rps3 – Small ribosomal subunit protein uS3c in Oryza sativa

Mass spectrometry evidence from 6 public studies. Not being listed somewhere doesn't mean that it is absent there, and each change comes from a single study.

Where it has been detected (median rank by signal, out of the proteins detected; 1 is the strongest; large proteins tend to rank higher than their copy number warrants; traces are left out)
• seedling	no. 480 of 4200 (1 study)
• leaf	no. 860 of 7700 (4 studies, 690 to 3200)
• shoot	no. 1100 of 4300 (1 study)
• shoot (Oryza sativa with Rhizoctonia solani)	no. 1200 of 4300 (1 study)